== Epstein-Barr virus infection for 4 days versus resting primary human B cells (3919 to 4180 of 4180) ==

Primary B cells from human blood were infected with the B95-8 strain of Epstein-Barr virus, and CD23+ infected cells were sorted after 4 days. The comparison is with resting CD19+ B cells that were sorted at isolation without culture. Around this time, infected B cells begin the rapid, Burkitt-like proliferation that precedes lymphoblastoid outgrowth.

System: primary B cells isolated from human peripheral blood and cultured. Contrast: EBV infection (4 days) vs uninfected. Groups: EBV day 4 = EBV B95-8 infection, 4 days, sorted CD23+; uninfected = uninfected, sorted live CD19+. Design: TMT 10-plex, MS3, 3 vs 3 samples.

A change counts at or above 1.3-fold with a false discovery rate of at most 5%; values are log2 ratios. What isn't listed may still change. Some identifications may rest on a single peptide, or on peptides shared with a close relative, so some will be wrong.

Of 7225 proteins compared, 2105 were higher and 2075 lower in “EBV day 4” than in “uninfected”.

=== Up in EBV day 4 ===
Ras-related C3 botulinum toxin substrate 1 (RAC1): +0.5; DNA polymerase epsilon subunit 3 (POLE3): +0.5; RNA/RNP complex-1-interacting phosphatase (DUSP11): +0.5; Phosphatidylinositol 4-kinase beta (PI4KB): +0.5; Eukaryotic translation initiation factor 3 subunit D (EIF3D): +0.5; Tubulin beta-4B chain (TUBB4B): +0.5; Small COPII coat GTPase SAR1A (SAR1A): +0.5; Large ribosomal subunit protein uL18m (MRPL18): +0.5; ATP-binding cassette sub-family E member 1 (ABCE1): +0.5; Probable ATP-dependent RNA helicase DDX60 (DDX60): +0.5; T-complex protein 1 subunit delta (CCT4): +0.5; Valine--tRNA ligase, mitochondrial (VARS2): +0.5; Serine/threonine-protein kinase tousled-like 1 (TLK1): +0.5; Abscission/NoCut checkpoint regulator (ZFYVE19): +0.5; PAX-interacting protein 1 (PAXIP1): +0.5; Endoplasmic reticulum chaperone BiP (HSPA5): +0.5; E3 ubiquitin-protein ligase Praja-2 (PJA2): +0.5; General transcription factor 3C polypeptide 1 (GTF3C1): +0.4; 10 kDa heat shock protein, mitochondrial (HSPE1): +0.4; DNA-directed RNA polymerases I, II, and III subunit RPABC3 (POLR2H): +0.4; Elongator complex protein 3 (ELP3): +0.4; Importin subunit alpha-5 (KPNA1): +0.4; Deoxynucleotidyltransferase terminal-interacting protein 2 (DNTTIP2): +0.4; Ribosomal L1 domain-containing protein 1 (RSL1D1): +0.4.
Protein TASOR 2 (TASOR2): +0.4; Sterol carrier protein 2 (SCP2): +0.4; Anaphase-promoting complex subunit CDC26 (CDC26): +0.4; Sodium/hydrogen exchanger 1 (SLC9A1): +0.4; Integrator complex subunit 14 (INTS14): +0.4; Heme oxygenase 2 (HMOX2): +0.4; Leucine-rich repeat-containing protein 40 (LRRC40): +0.4; Eukaryotic translation initiation factor 6 (EIF6): +0.4; Cell division cycle protein 23 homolog (CDC23): +0.4; E3 ubiquitin-protein transferase RMND5A (RMND5A): +0.4; Glutamyl-tRNA(Gln) amidotransferase subunit B, mitochondrial (GATB): +0.4; Nucleolar complex protein 3 homolog (NOC3L): +0.4; Gamma-soluble NSF attachment protein (NAPG): +0.4; Pre-mRNA-splicing factor ATP-dependent RNA helicase DHX16 (DHX16): +0.4; Cyclin-T1 (CCNT1): +0.4; Mitochondrial disaggregase (CLPB): +0.4; Ras-related protein Rab-8B (RAB8B): +0.4; Translational activator of cytochrome c oxidase 1 (TACO1): +0.4; Intercellular adhesion molecule 1 (ICAM1): +0.4; Casein kinase II subunit beta (CSNK2B): +0.4; Uncharacterized protein CXorf38 (CXorf38): +0.4; Small ribosomal subunit protein uS10 (RPS20): +0.4; tRNA-dihydrouridine(16/17) synthase [NAD(P)(+)]-like (DUS1L): +0.4; Signal transducer and activator of transcription 3 (STAT3): +0.4.
Chromodomain-helicase-DNA-binding protein 8 (CHD8): +0.4; Cation-independent mannose-6-phosphate receptor (IGF2R): +0.4; Protein OS-9 (OS9): +0.4; Cyclin-dependent kinase 2-interacting protein (CINP): +0.4; Tyrosine-protein kinase Fer (FER): +0.4; 26S proteasome non-ATPase regulatory subunit 8 (PSMD8): +0.4; YTH domain-containing family protein 1 (YTHDF1): +0.4; ATPase family gene 2 protein homolog B (AFG2B): +0.4; Immunoglobulin superfamily member 8 (IGSF8): +0.4; Protein scribble homolog (SCRIB): +0.4; Docking protein 2 (DOK2): +0.4; Alpha-soluble NSF attachment protein (NAPA): +0.4; Enhancer of mRNA-decapping protein 4 (EDC4): +0.4; Cysteine-rich protein 2-binding protein (KAT14): +0.4; Translation initiation factor eIF2B subunit epsilon (EIF2B5): +0.4; Large ribosomal subunit protein uL30m (MRPL30): +0.4; Protein bicaudal D homolog 2 (BICD2): +0.4; Active regulator of SIRT1 (RPS19BP1): +0.4; WD repeat-containing protein 74 (WDR74): +0.4; Thioredoxin domain-containing protein 9 (TXNDC9): +0.4; Intraflagellar transport protein 27 homolog (IFT27): +0.4; General transcription factor IIH subunit 2 (GTF2H2): +0.4; CCR4-NOT transcription complex subunit 11 (CNOT11): +0.4; Importin subunit alpha-3 (KPNA4): +0.4.
Large ribosomal subunit protein uL22m (MRPL22): +0.4; Ras suppressor protein 1 (RSU1): +0.4; Ribosome quality control complex subunit NEMF (NEMF): +0.4; REST corepressor 1 (RCOR1): +0.4; Prefoldin subunit 4 (PFDN4): +0.4; V-type proton ATPase 116 kDa subunit a 2 (ATP6V0A2): +0.4; GTP-binding protein 4 (GTPBP4): +0.4; Zinc finger CCCH domain-containing protein 15 (ZC3H15): +0.4; Atypical kinase COQ8B, mitochondrial (COQ8B): +0.4; Pre-mRNA-splicing factor 18 (PRPF18): +0.4; Zinc finger HIT domain-containing protein 2 (ZNHIT2): +0.4; Angiogenic factor with G patch and FHA domains 1 (AGGF1): +0.4; Caspase-3 (CASP3): +0.4; Anaphase-promoting complex subunit 4 (ANAPC4): +0.4; Ribosome production factor 2 homolog (RPF2): +0.4; ADP-ribose pyrophosphatase, mitochondrial (NUDT9): +0.4; Mitochondrial thiamine pyrophosphate carrier (SLC25A19): +0.4; Cyclin-dependent kinase 5 (CDK5): +0.4; Oligoribonuclease, mitochondrial (REXO2): +0.4; Sideroflexin-1 (SFXN1): +0.4; Influenza virus NS1A-binding protein (IVNS1ABP): +0.4; Transcription factor IIIA (GTF3A): +0.4; ATP-binding cassette sub-family C member 4 (ABCC4): +0.4; 26S proteasome non-ATPase regulatory subunit 7 (PSMD7): +0.4.
Protein strawberry notch homolog 1 (SBNO1): +0.4; DNA-directed RNA polymerase III subunit RPC5 (POLR3E): +0.4; Peptidyl-prolyl cis-trans isomerase FKBP5 (FKBP5): +0.4; Developmentally-regulated GTP-binding protein 2 (DRG2): +0.4; Ubiquitin carboxyl-terminal hydrolase 16 (USP16): +0.4; Methionine--tRNA ligase, cytoplasmic (MARS1): +0.4; Sterol regulatory element-binding protein 2 (SREBF2): +0.4; Dual E2 ubiquitin-conjugating enzyme/E3 ubiquitin-protein ligase BIRC6 (BIRC6): +0.4; Lipid droplet-associated hydrolase (LDAH): +0.4; Peroxisomal biogenesis factor 3 (PEX3): +0.4; Multifunctional methyltransferase subunit TRM112-like protein (TRMT112): +0.4; COP9 signalosome complex subunit 7a (COPS7A): +0.4; Transcription factor E2-alpha (TCF3): +0.4; Eukaryotic translation initiation factor 4 gamma 2 (EIF4G2): +0.4; Cysteine and histidine-rich domain-containing protein 1 (CHORDC1): +0.4; Zinc finger CCCH domain-containing protein 7B (ZC3H7B): +0.4; Mitochondrial import inner membrane translocase subunit TIM14 (DNAJC19): +0.4; Motile sperm domain-containing protein 2 (MOSPD2): +0.4; Volume-regulated anion channel subunit LRRC8D (LRRC8D): +0.4; Non-selective voltage-gated ion channel VDAC1 (VDAC1): +0.4; Coiled-coil domain-containing protein 117 (CCDC117): +0.4; Endonuclease domain-containing 1 protein (ENDOD1): +0.4; Calnexin (CANX): +0.4; Runt-related transcription factor 2 (RUNX2): +0.4.
Sentrin-specific protease 6 (SENP6): +0.4; Signal recognition particle subunit SRP72 (SRP72): +0.4; 26S proteasome regulatory subunit 7 (PSMC2): +0.4; General transcription factor IIF subunit 2 (GTF2F2): +0.4; Protein NPAT (NPAT): +0.4; Protein HEXIM1 (HEXIM1): +0.4; Protein sel-1 homolog 1 (SEL1L): +0.4; Beta-enolase (ENO3): +0.4; Small glutamine-rich tetratricopeptide repeat-containing protein beta (SGTB): +0.4; Exosome complex component RRP40 (EXOSC3): +0.4; Methionine aminopeptidase 2 (METAP2): +0.4; 26S proteasome non-ATPase regulatory subunit 1 (PSMD1): +0.4; Guanine nucleotide-binding protein subunit beta-like protein 1 (GNB1L): +0.4; Mitogen-activated protein kinase kinase kinase kinase 5 (MAP4K5): +0.4; 2-(3-amino-3-carboxypropyl)histidine synthase subunit 2 (DPH2): +0.4; Schlafen family member 5 (SLFN5): +0.4; Phosphoacetylglucosamine mutase (PGM3): +0.4; Transcription intermediary factor 1-alpha (TRIM24): +0.4; E2F-associated phosphoprotein (EAPP): +0.4; 26S proteasome non-ATPase regulatory subunit 11 (PSMD11): +0.4; DET1- and DDB1-associated protein 1 (DDA1): +0.4; Eukaryotic translation initiation factor 2-alpha kinase 3 (EIF2AK3): +0.4; Zinc finger protein 654 (ZNF654): +0.4; Sentrin-specific protease 3 (SENP3): +0.4.
Mediator of RNA polymerase II transcription subunit 11 (MED11): +0.4; Sideroflexin-4 (SFXN4): +0.4.

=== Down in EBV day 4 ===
Cytochrome c oxidase subunit NDUFA4 (NDUFA4): -0.4; Exocyst complex component 2 (EXOC2): -0.4; TATA-binding protein-associated factor 2N (TAF15): -0.4; Serine/threonine-protein kinase 25 (STK25): -0.4; Mitochondrial carrier homolog 2 (MTCH2): -0.4; NADH dehydrogenase [ubiquinone] 1 beta subcomplex subunit 7 (NDUFB7): -0.4; Glucosamine-6-phosphate deaminase 1 (GNPDA1): -0.4; Platelet-activating factor acetylhydrolase IB subunit beta (PAFAH1B1): -0.4; Zinc finger CCCH domain-containing protein 3 (ZC3H3): -0.4; Bromodomain-containing protein 8 (BRD8): -0.4; Vesicle-trafficking protein SEC22b (SEC22B): -0.4; Chromosome alignment-maintaining phosphoprotein 1 (CHAMP1): -0.4; E3 ubiquitin-protein ligase RNF123 (RNF123): -0.4; Ubiquitin-conjugating enzyme E2 Z (UBE2Z): -0.4; Zinc finger CCCH domain-containing protein 18 (ZC3H18): -0.4; Zinc finger ZZ-type and EF-hand domain-containing protein 1 (ZZEF1): -0.4; Dynactin subunit 1 (DCTN1): -0.4; ATP-dependent RNA helicase DDX1 (DDX1): -0.4; Tubulin-folding cofactor B (TBCB): -0.4; Serine/threonine-protein phosphatase PP1-alpha catalytic subunit (PPP1CA): -0.4; Target of rapamycin complex 2 subunit MAPKAP1 (MAPKAP1): -0.4; Serine/threonine-protein kinase mTOR (MTOR): -0.4; Syntaxin-3 (STX3): -0.4; Isocitrate dehydrogenase [NAD] subunit beta, mitochondrial (IDH3B): -0.4; Neutrophil cytosol factor 2 (NCF2): -0.4; Rab GTPase-activating protein 1 (RABGAP1): -0.4; Exocyst complex component 6 (EXOC6): -0.4; Peroxisomal membrane protein 11B (PEX11B): -0.4.
Actin-related protein 2/3 complex subunit 1A (ARPC1A): -0.4; Ras association domain-containing protein 5 (RASSF5): -0.4; Cytochrome c oxidase subunit 7C, mitochondrial (COX7C): -0.4; Transcription factor E4F1 (E4F1): -0.4; COP9 signalosome complex subunit 1 (GPS1): -0.4; Sorting nexin-27 (SNX27): -0.4; NADH dehydrogenase [ubiquinone] iron-sulfur protein 2, mitochondrial (NDUFS2): -0.4; Triosephosphate isomerase (TPI1): -0.4; Formin-binding protein 4 (FNBP4): -0.4; Tropomyosin beta chain (TPM2): -0.4; Zinc finger MIZ domain-containing protein 2 (ZMIZ2): -0.4; NADH dehydrogenase [ubiquinone] 1 beta subcomplex subunit 5, mitochondrial (NDUFB5): -0.4; Iron-sulfur cluster assembly 2 homolog, mitochondrial (ISCA2): -0.4; Charged multivesicular body protein 4b (CHMP4B): -0.4; Ubiquitin-fold modifier-conjugating enzyme 1 (UFC1): -0.4; Dual specificity mitogen-activated protein kinase kinase 1 (MAP2K1): -0.4; Puromycin-sensitive aminopeptidase (NPEPPS): -0.4; Asparaginyl-tRNA synthetase (NARS2): -0.4; SLAIN motif-containing protein 2 (SLAIN2): -0.4; Dual specificity mitogen-activated protein kinase kinase 2 (MAP2K2): -0.4; MICOS complex subunit MIC19 (CHCHD3): -0.4; Transcription initiation factor TFIID subunit 6 (TAF6): -0.4; Zinc finger protein 668 (ZNF668): -0.4; REST corepressor 3 (RCOR3): -0.4; Interferon regulatory factor 2-binding protein 1 (IRF2BP1): -0.4; Ras-related protein Rab-5B (RAB5B): -0.4; Probable ATP-dependent RNA helicase DDX23 (DDX23): -0.4; Elongation factor-like GTPase 1 (EFL1): -0.4.
Diphosphoinositol polyphosphate phosphohydrolase 1 (NUDT3): -0.4; Zinc finger protein 830 (ZNF830): -0.4; Serine--tRNA ligase, cytoplasmic (SARS1): -0.4; ATP synthase F(1) complex subunit beta, mitochondrial (ATP5F1B): -0.4; Golgi resident protein GCP60 (ACBD3): -0.4; Phosphatidylinositol-binding clathrin assembly protein (PICALM): -0.4; Rho guanine nucleotide exchange factor 7 (ARHGEF7): -0.4; Cytospin-A (SPECC1L): -0.4; COP9 signalosome complex subunit 5 (COPS5): -0.4; SR-related and CTD-associated factor 8 (SCAF8): -0.4; Ninein (NIN): -0.4; DnaJ homolog subfamily C member 13 (DNAJC13): -0.4; Cytochrome c oxidase subunit 5A, mitochondrial (COX5A): -0.4; Trafficking protein particle complex subunit 12 (TRAPPC12): -0.4; Branched-chain-amino-acid aminotransferase, mitochondrial (BCAT2): -0.4; Pre-mRNA-splicing factor RBM22 (RBM22): -0.4; Chronophin (PDXP): -0.4; Vacuolar protein sorting-associated protein 28 homolog (VPS28): -0.4; Disheveled-associated activator of morphogenesis 1 (DAAM1): -0.4; DNA polymerase subunit gamma-1 (POLG): -0.4; Nucleoporin SEH1 (SEH1L): -0.4; Phosphatidylinositol 4,5-bisphosphate 3-kinase catalytic subunit alpha isoform (PIK3CA): -0.4; WD repeat- and FYVE domain-containing protein 4 (WDFY4): -0.4; Iron-sulfur cluster transfer protein NUBPL (NUBPL): -0.4; DNA repair protein XRCC1 (XRCC1): -0.4; Oxysterol-binding protein-related protein 8 (OSBPL8): -0.4; MICOS complex subunit MIC60 (IMMT): -0.4; Patatin-like phospholipase domain-containing protein 6 (PNPLA6): -0.4.
Serine/threonine-protein kinase 3 (STK3): -0.4; NACHT, LRR and PYD domains-containing protein 1 (NLRP1): -0.4; Terminal uridylyltransferase 4 (TUT4): -0.4; Forkhead box protein J2 (FOXJ2): -0.4; Carnitine O-palmitoyltransferase 2, mitochondrial (CPT2): -0.4; Pterin-4-alpha-carbinolamine dehydratase 2 (PCBD2): -0.4; Mitogen-activated protein kinase kinase kinase 4 (MAP3K4): -0.4; SWI/SNF-related matrix-associated actin-dependent regulator of chromatin subfamily A-like protein 1 (SMARCAL1): -0.4; DNA-binding protein REPIN1 (REPIN1): -0.4; 5-formyltetrahydrofolate cyclo-ligase (MTHFS): -0.4; Protein arginine N-methyltransferase 9 (PRMT9): -0.4; Pseudouridylate synthase 1 homolog (PUS1): -0.4; NADH dehydrogenase [ubiquinone] 1 beta subcomplex subunit 10 (NDUFB10): -0.4; Autophagy-related protein 16-1 (ATG16L1): -0.4; WD repeat-containing protein 89 (WDR89): -0.4; E3 SUMO-protein ligase ZBED1 (ZBED1): -0.4; Brefeldin A-inhibited guanine nucleotide-exchange protein 2 (ARFGEF2): -0.4; 5-taurinomethyluridine-[tRNA] synthase subunit GTPB3, mitochondrial (GTPBP3): -0.4; YTH domain-containing protein 1 (YTHDC1): -0.4; RAC-beta serine/threonine-protein kinase (AKT2): -0.4; RNA-binding protein 8A (RBM8A): -0.4; Protein dpy-30 homolog (DPY30): -0.4; Transmembrane protein 201 (TMEM201): -0.4; Guanine nucleotide-binding protein G(i) subunit alpha-3 (GNAI3): -0.4; Neuroplastin (NPTN): -0.4; Actin-like protein 6A (ACTL6A): -0.4; CUGBP Elav-like family member 2 (CELF2): -0.4; Scaffold attachment factor B2 (SAFB2): -0.4.
DNA-dependent protein kinase catalytic subunit (PRKDC): -0.4; GEM-interacting protein (GMIP): -0.4; Protein kinase C delta type (PRKCD): -0.4; Peroxiredoxin-6 (PRDX6): -0.4.